# XKR8 (XK-related protein 8), Homo sapiens

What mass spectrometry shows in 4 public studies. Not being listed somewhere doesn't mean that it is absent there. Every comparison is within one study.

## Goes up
- chronic heat stress 39 °C for 4 days vs 37 °C, wild type, in human HEK293T cells: 2.5x (n=3)

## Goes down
- day 10 of neuronal differentiation vs undifferentiated iPSCs, in human KOLF2.1J iPSCs differentiated into neurons in culture: 1.7x (n=5)
- day 14 of neuronal differentiation vs undifferentiated iPSCs, in human KOLF2.1J iPSCs differentiated into neurons in culture: 2.2x (n=5)
- day 21 of neuronal differentiation vs undifferentiated iPSCs, in human KOLF2.1J iPSCs differentiated into neurons in culture: 3.2x (n=5)
- day 28 of neuronal differentiation vs undifferentiated iPSCs, in human KOLF2.1J iPSCs differentiated into neurons in culture: quantified only in day 0 (n=5)

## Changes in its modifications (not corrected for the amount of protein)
- S391 phosphorylation (Q9H6D3): USP7 inhibitor (2 h) vs untreated, in human retinal pigment epithelial cells: 1.4x lower (n=3)
- S391 phosphorylation (Q9H6D3): USP7 inhibitor (4 h) vs untreated, in human retinal pigment epithelial cells: 1.4x lower (n=2)
- S391 phosphorylation (Q9H6D3): okadaic acid vs untreated, in human retinal pigment epithelial cells: 1.5x lower (n=3)
- S391 phosphorylation (Q9H6D3): 4 days vs 0 min of differentiation, in human pluripotent stem cells differentiating into cerebral organoids: 1.9x lower (n=4)
- S391 phosphorylation (Q9H6D3): 8 days vs 0 min of differentiation, in human pluripotent stem cells differentiating into cerebral organoids: 1.9x lower (n=4)